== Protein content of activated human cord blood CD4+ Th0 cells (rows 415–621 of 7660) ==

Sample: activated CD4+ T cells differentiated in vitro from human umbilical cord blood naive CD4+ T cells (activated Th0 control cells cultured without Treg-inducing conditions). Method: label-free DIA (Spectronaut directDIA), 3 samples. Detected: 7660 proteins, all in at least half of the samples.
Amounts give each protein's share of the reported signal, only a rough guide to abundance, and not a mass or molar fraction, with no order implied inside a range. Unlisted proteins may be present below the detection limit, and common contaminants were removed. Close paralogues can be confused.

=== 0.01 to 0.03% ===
{"gene": "ACAA2", "protein name": "3-ketoacyl-CoA thiolase, mitochondrial"}
{"gene": "ACADVL", "protein name": "Very long-chain specific acyl-CoA dehydrogenase, mitochondrial"}
{"gene": "ACAT1", "protein name": "Acetyl-CoA acetyltransferase, mitochondrial"}
{"gene": "ACTL6A", "protein name": "Actin-like protein 6A"}
{"gene": "ACTN1", "protein name": "Alpha-actinin-1"}
{"gene": "AFG3L2", "protein name": "Mitochondrial inner membrane m-AAA protease component AFG3L2"}
{"gene": "AGK", "protein name": "Acylglycerol kinase, mitochondrial"}
{"gene": "AGPS", "protein name": "Alkyldihydroxyacetonephosphate synthase, peroxisomal"}
{"gene": "API5", "protein name": "Apoptosis inhibitor 5"}
{"gene": "APMAP", "protein name": "Adipocyte plasma membrane-associated protein"}
{"gene": "ARF1", "protein name": "ADP-ribosylation factor 1"}
{"gene": "ATP1B3", "protein name": "Sodium/potassium-transporting ATPase subunit beta-3"}
{"gene": "ATP5F1E", "protein name": "ATP synthase F(1) complex subunit epsilon, mitochondrial"}
{"gene": "ATP5PD", "protein name": "ATP synthase peripheral stalk subunit d, mitochondrial"}
{"gene": "BCAP31", "protein name": "B-cell receptor-associated protein 31"}
{"gene": "BMS1", "protein name": "Ribosome biogenesis protein BMS1 homolog"}
{"gene": "BOP1", "protein name": "Ribosome biogenesis protein BOP1"}
{"gene": "BRIX1", "protein name": "Ribosome biogenesis protein BRX1 homolog"}
{"gene": "CAPZA1", "protein name": "F-actin-capping protein subunit alpha-1"}
{"gene": "CBX5", "protein name": "Chromobox protein homolog 5"}
{"gene": "CCAR1", "protein name": "Cell division cycle and apoptosis regulator protein 1"}
{"gene": "CHCHD2P9/CHCHD2", "protein name": "Putative coiled-coil-helix-coiled-coil-helix domain-containing protein CHCHD2P9, mitochondrial"}
{"gene": "CHERP", "protein name": "Calcium homeostasis endoplasmic reticulum protein"}
{"gene": "CORO1A", "protein name": "Coronin-1A"}
{"gene": "COX6A1", "protein name": "Cytochrome c oxidase subunit 6A1, mitochondrial"}
{"gene": "COX6B1", "protein name": "Cytochrome c oxidase subunit 6B1"}
{"gene": "CPSF7", "protein name": "Cleavage and polyadenylation specificity factor subunit 7"}
{"gene": "CSTF2", "protein name": "Cleavage stimulation factor subunit 2"}
{"gene": "CYCS", "protein name": "Cytochrome c"}
{"gene": "CYP51A1", "protein name": "Lanosterol 14-alpha demethylase"}
{"gene": "DDB1", "protein name": "DNA damage-binding protein 1"}
{"gene": "DDX23", "protein name": "Probable ATP-dependent RNA helicase DDX23"}
{"gene": "DDX27", "protein name": "Probable ATP-dependent RNA helicase DDX27"}
{"gene": "DDX42", "protein name": "ATP-dependent RNA helicase DDX42"}
{"gene": "DDX52", "protein name": "Probable ATP-dependent RNA helicase DDX52"}
{"gene": "DERL1", "protein name": "Derlin-1"}
{"gene": "DIABLO", "protein name": "Diablo IAP-binding mitochondrial protein"}
{"gene": "DLAT", "protein name": "Dihydrolipoyllysine-residue acetyltransferase component of pyruvate dehydrogenase complex, mitochondrial"}
{"gene": "DLD", "protein name": "Dihydrolipoyl dehydrogenase, mitochondrial"}
{"gene": "DNTTIP2", "protein name": "Deoxynucleotidyltransferase terminal-interacting protein 2"}
{"gene": "DPM1", "protein name": "Dolichol-phosphate mannosyltransferase subunit 1"}
{"gene": "EIF2S1", "protein name": "Eukaryotic translation initiation factor 2 subunit 1"}
{"gene": "EIF6", "protein name": "Eukaryotic translation initiation factor 6"}
{"gene": "EMC1", "protein name": "ER membrane protein complex subunit 1"}
{"gene": "ERG28", "protein name": "Ergosterol biosynthetic protein 28 homolog"}
{"gene": "ETFB", "protein name": "Electron transfer flavoprotein subunit beta"}
{"gene": "EWSR1", "protein name": "RNA-binding protein EWS"}
{"gene": "EXOSC4", "protein name": "Exosome complex component RRP41"}
{"gene": "FAM162A", "protein name": "Protein FAM162A"}
{"gene": "FH", "protein name": "Fumarate hydratase, mitochondrial"}
{"gene": "G3BP1", "protein name": "Ras GTPase-activating protein-binding protein 1"}
{"gene": "GANAB", "protein name": "Neutral alpha-glucosidase AB"}
{"gene": "GIMAP1", "protein name": "GTPase IMAP family member 1"}
{"gene": "GNB1", "protein name": "Guanine nucleotide-binding protein G(I)/G(S)/G(T) subunit beta-1"}
{"gene": "GNL3", "protein name": "Guanine nucleotide-binding protein-like 3"}
{"gene": "GSTK1", "protein name": "Glutathione S-transferase kappa 1"}
{"gene": "H2AX", "protein name": "Histone H2AX"}
{"gene": "HACD3", "protein name": "Very-long-chain (3R)-3-hydroxyacyl-CoA dehydratase 3"}
{"gene": "HADH", "protein name": "Hydroxyacyl-coenzyme A dehydrogenase, mitochondrial"}
{"gene": "HEATR1", "protein name": "HEAT repeat-containing protein 1"}
{"gene": "HSP90AA1", "protein name": "Heat shock protein HSP 90-alpha"}
{"gene": "HYOU1", "protein name": "Hypoxia up-regulated protein 1"}
{"gene": "IFITM3", "protein name": "Interferon-induced transmembrane protein 3"}
{"gene": "IK", "protein name": "Protein Red"}
{"gene": "IKZF1", "protein name": "DNA-binding protein Ikaros"}
{"gene": "IMPDH2", "protein name": "Inosine-5'-monophosphate dehydrogenase 2"}
{"gene": "ITGAL", "protein name": "Integrin alpha-L"}
{"gene": "ITGB2", "protein name": "Integrin beta-2"}
{"gene": "ITM2A", "protein name": "Integral membrane protein 2A"}
{"gene": "LETM1", "protein name": "Mitochondrial proton/calcium exchanger protein"}
{"gene": "LSM3", "protein name": "U6 snRNA-associated Sm-like protein LSm3"}
{"gene": "LSP1", "protein name": "Lymphocyte-specific protein 1"}
{"gene": "MACF1", "protein name": "Microtubule-actin cross-linking factor 1, isoforms 1/2/3/4/5"}
{"gene": "MGST2", "protein name": "Microsomal glutathione S-transferase 2"}
{"gene": "MIF", "protein name": "Macrophage migration inhibitory factor"}
{"gene": "MPDU1", "protein name": "Mannose-P-dolichol utilization defect 1 protein"}
{"gene": "MRPL12", "protein name": "Large ribosomal subunit protein bL12m"}
{"gene": "MT-ATP6", "protein name": "ATP synthase F(0) complex subunit a"}
{"gene": "MTFP1", "protein name": "Mitochondrial fission process protein 1"}
{"gene": "MTHFD2", "protein name": "Bifunctional methylenetetrahydrofolate dehydrogenase/cyclohydrolase, mitochondrial"}
{"gene": "MYBBP1A", "protein name": "Myb-binding protein 1A"}
{"gene": "MYH9", "protein name": "Myosin-9"}
{"gene": "MYO1G", "protein name": "Unconventional myosin-Ig"}
{"gene": "NDUFA10", "protein name": "NADH dehydrogenase [ubiquinone] 1 alpha subcomplex subunit 10, mitochondrial"}
{"gene": "NDUFA12", "protein name": "NADH dehydrogenase [ubiquinone] 1 alpha subcomplex subunit 12"}
{"gene": "NDUFB4", "protein name": "NADH dehydrogenase [ubiquinone] 1 beta subcomplex subunit 4"}
{"gene": "NDUFB8", "protein name": "NADH dehydrogenase [ubiquinone] 1 beta subcomplex subunit 8, mitochondrial"}
{"gene": "NDUFS1", "protein name": "NADH-ubiquinone oxidoreductase 75 kDa subunit, mitochondrial"}
{"gene": "NDUFS5", "protein name": "NADH dehydrogenase [ubiquinone] iron-sulfur protein 5"}
{"gene": "NDUFS7", "protein name": "NADH dehydrogenase [ubiquinone] iron-sulfur protein 7, mitochondrial"}
{"gene": "NFATC2", "protein name": "Nuclear factor of activated T-cells, cytoplasmic 2"}
{"gene": "NHP2", "protein name": "H/ACA ribonucleoprotein complex subunit 2"}
{"gene": "NOL6", "protein name": "Nucleolar protein 6"}
{"gene": "NUDT21", "protein name": "Cleavage and polyadenylation specificity factor subunit 5"}
{"gene": "NUP155", "protein name": "Nuclear pore complex protein Nup155"}
{"gene": "NUP160", "protein name": "Nuclear pore complex protein Nup160"}
{"gene": "NUP205", "protein name": "Nuclear pore complex protein Nup205"}
{"gene": "NUP35", "protein name": "Nucleoporin NUP35"}
{"gene": "NUP43", "protein name": "Nucleoporin Nup43"}
{"gene": "OGDH", "protein name": "2-oxoglutarate dehydrogenase complex component E1"}
{"gene": "OSBPL8", "protein name": "Oxysterol-binding protein-related protein 8"}
{"gene": "OXCT1", "protein name": "Succinyl-CoA:3-ketoacid coenzyme A transferase 1, mitochondrial"}
{"gene": "PCBP2", "protein name": "Poly(rC)-binding protein 2"}
{"gene": "PDCD11", "protein name": "Protein RRP5 homolog"}
{"gene": "PDHB", "protein name": "Pyruvate dehydrogenase E1 component subunit beta, mitochondrial"}
{"gene": "PELP1", "protein name": "Proline-, glutamic acid- and leucine-rich protein 1"}
{"gene": "PES1", "protein name": "Pescadillo homolog"}
{"gene": "POLDIP3", "protein name": "Polymerase delta-interacting protein 3"}
{"gene": "POR", "protein name": "NADPH--cytochrome P450 reductase"}
{"gene": "PPP1CA", "protein name": "Serine/threonine-protein phosphatase PP1-alpha catalytic subunit"}
{"gene": "PRKCSH", "protein name": "Glucosidase 2 subunit beta"}
{"gene": "PRPF40A", "protein name": "Pre-mRNA-processing factor 40 homolog A"}
{"gene": "PRPF6", "protein name": "Pre-mRNA-processing factor 6"}
{"gene": "PSPC1", "protein name": "Paraspeckle component 1"}
{"gene": "PTPN1", "protein name": "Tyrosine-protein phosphatase non-receptor type 1"}
{"gene": "RAB10", "protein name": "Ras-related protein Rab-10"}
{"gene": "RAB14", "protein name": "Ras-related protein Rab-14"}
{"gene": "RAB18", "protein name": "Ras-related protein Rab-18"}
{"gene": "RAB21", "protein name": "Ras-related protein Rab-21"}
{"gene": "RAB27A", "protein name": "Ras-related protein Rab-27A"}
{"gene": "RAB3D", "protein name": "Ras-related protein Rab-3D"}
{"gene": "RAC2", "protein name": "Ras-related C3 botulinum toxin substrate 2"}
{"gene": "RANGAP1", "protein name": "Ran GTPase-activating protein 1"}
{"gene": "RAP1A", "protein name": "Ras-related protein Rap-1A"}
{"gene": "RBM25", "protein name": "RNA-binding protein 25"}
{"gene": "RBM4B", "protein name": "RNA-binding protein 4B"}
{"gene": "RCL1", "protein name": "RNA 3'-terminal phosphate cyclase-like protein"}
{"gene": "RDH11", "protein name": "Retinol dehydrogenase 11"}
{"gene": "RPL10", "protein name": "Large ribosomal subunit protein uL16"}
{"gene": "RPL21", "protein name": "Large ribosomal subunit protein eL21"}
{"gene": "RPL34", "protein name": "Large ribosomal subunit protein eL34"}
{"gene": "RPL38", "protein name": "Large ribosomal subunit protein eL38"}
{"gene": "RPL39/RPL39P5", "protein name": "Large ribosomal subunit protein eL39"}
{"gene": "RPL9", "protein name": "Large ribosomal subunit protein uL6"}
{"gene": "RPS10", "protein name": "Small ribosomal subunit protein eS10"}
{"gene": "RPS12", "protein name": "Small ribosomal subunit protein eS12"}
{"gene": "RPS21", "protein name": "Small ribosomal subunit protein eS21"}
{"gene": "RPS23", "protein name": "Small ribosomal subunit protein uS12"}
{"gene": "RPS28", "protein name": "Small ribosomal subunit protein eS28"}
{"gene": "RRP12", "protein name": "RRP12-like protein"}
{"gene": "RRP9", "protein name": "U3 small nucleolar RNA-interacting protein 2"}
{"gene": "RTN4", "protein name": "Reticulon-4"}
{"gene": "RUVBL1", "protein name": "RuvB-like 1"}
{"gene": "SACM1L", "protein name": "Phosphatidylinositol-3-phosphatase SAC1"}
{"gene": "SAMM50", "protein name": "Sorting and assembly machinery component 50 homolog"}
{"gene": "SAP18", "protein name": "Histone deacetylase complex subunit SAP18"}
{"gene": "SART1", "protein name": "U4/U6.U5 tri-snRNP-associated protein 1"}
{"gene": "SATB1", "protein name": "DNA-binding protein SATB1"}
{"gene": "SEC11A", "protein name": "Signal peptidase complex catalytic subunit SEC11A"}
{"gene": "SEC61A1", "protein name": "Protein transport protein Sec61 subunit alpha isoform 1"}
{"gene": "SEC61A2", "protein name": "Protein transport protein Sec61 subunit alpha isoform 2"}
{"gene": "SEC63", "protein name": "Translocation protein SEC63 homolog"}
{"gene": "SF1", "protein name": "Splicing factor 1"}
{"gene": "SF3B4", "protein name": "Splicing factor 3B subunit 4"}
{"gene": "SLC25A1", "protein name": "Tricarboxylate transport protein, mitochondrial"}
{"gene": "SLC25A22", "protein name": "Mitochondrial glutamate carrier 1"}
{"gene": "SLC25A24", "protein name": "Mitochondrial adenyl nucleotide antiporter SLC25A24"}
{"gene": "SLC25A31", "protein name": "ADP/ATP translocase 4"}
{"gene": "SLC7A5", "protein name": "Large neutral amino acids transporter small subunit 1"}
{"gene": "SMARCA2", "protein name": "SWI/SNF-related matrix-associated actin-dependent regulator of chromatin subfamily A member 2"}
{"gene": "SMARCC1", "protein name": "SWI/SNF complex subunit SMARCC1"}
{"gene": "SMC1A", "protein name": "Structural maintenance of chromosomes protein 1A"}
{"gene": "SMC3", "protein name": "Structural maintenance of chromosomes protein 3"}
{"gene": "SNRNP40", "protein name": "U5 small nuclear ribonucleoprotein 40 kDa protein"}
{"gene": "SNRPC", "protein name": "U1 small nuclear ribonucleoprotein C"}
{"gene": "SNRPD1", "protein name": "Small nuclear ribonucleoprotein Sm D1"}
{"gene": "SNRPG", "protein name": "Small nuclear ribonucleoprotein G"}
{"gene": "SP140L", "protein name": "Nuclear body protein SP140-like protein"}
{"gene": "SPTAN1", "protein name": "Spectrin alpha chain, non-erythrocytic 1"}
{"gene": "SPTBN1", "protein name": "Spectrin beta chain, non-erythrocytic 1"}
{"gene": "SRPRA", "protein name": "Signal recognition particle receptor subunit alpha"}
{"gene": "SRPRB", "protein name": "Signal recognition particle receptor subunit beta"}
{"gene": "SRSF10", "protein name": "Serine/arginine-rich splicing factor 10"}
{"gene": "STAT1", "protein name": "Signal transducer and activator of transcription 1-alpha/beta"}
{"gene": "STOML2", "protein name": "Stomatin-like protein 2, mitochondrial"}
{"gene": "STT3A", "protein name": "Dolichyl-diphosphooligosaccharide--protein glycosyltransferase subunit STT3A"}
{"gene": "STT3B", "protein name": "Dolichyl-diphosphooligosaccharide--protein glycosyltransferase subunit STT3B"}
{"gene": "SUMO2", "protein name": "Small ubiquitin-related modifier 2"}
{"gene": "TCOF1", "protein name": "Treacle protein"}
{"gene": "TFAM", "protein name": "Transcription factor A, mitochondrial"}
{"gene": "TIA1", "protein name": "Cytotoxic granule associated RNA binding protein TIA1"}
{"gene": "TIMM13", "protein name": "Mitochondrial import inner membrane translocase subunit Tim13"}
{"gene": "TMEM33", "protein name": "Transmembrane protein 33"}
{"gene": "TOMM70", "protein name": "Mitochondrial import receptor subunit TOM70"}
{"gene": "TOP1", "protein name": "DNA topoisomerase 1"}
{"gene": "TPI1", "protein name": "Triosephosphate isomerase"}
{"gene": "TPM4", "protein name": "Tropomyosin alpha-4 chain"}
{"gene": "TRB", "protein name": "T cell receptor beta chain MC.7.G5"}
{"gene": "U2SURP", "protein name": "U2 snRNP-associated SURP motif-containing protein"}
{"gene": "UBTF", "protein name": "Nucleolar transcription factor 1"}
{"gene": "UBXN4", "protein name": "UBX domain-containing protein 4"}
{"gene": "UFL1", "protein name": "E3 UFM1-protein ligase 1"}
{"gene": "UHRF1", "protein name": "E3 ubiquitin-protein ligase UHRF1"}
{"gene": "UQCR10", "protein name": "Cytochrome b-c1 complex subunit 9"}
{"gene": "UQCRB", "protein name": "Cytochrome b-c1 complex subunit 7"}
{"gene": "UQCRFS1", "protein name": "Cytochrome b-c1 complex subunit Rieske, mitochondrial"}
{"gene": "UQCRQ", "protein name": "Cytochrome b-c1 complex subunit 8"}
{"gene": "UTP14A", "protein name": "U3 small nucleolar RNA-associated protein 14 homolog A"}
{"gene": "UTP18", "protein name": "U3 small nucleolar RNA-associated protein 18 homolog"}
{"gene": "UTP6", "protein name": "U3 small nucleolar RNA-associated protein 6 homolog"}
{"gene": "VAPB", "protein name": "Vesicle-associated membrane protein-associated protein B/C"}
{"gene": "VRK1", "protein name": "Serine/threonine-protein kinase VRK1"}
{"gene": "WDR18", "protein name": "WD repeat-containing protein 18"}
{"gene": "XRN2", "protein name": "5'-3' exoribonuclease 2"}
{"gene": "YWHAZ", "protein name": "14-3-3 protein zeta/delta"}
{"gene": "ZNF106", "protein name": "Zinc finger protein 106"}
{"gene": "ZNF326", "protein name": "DBIRD complex subunit ZNF326"}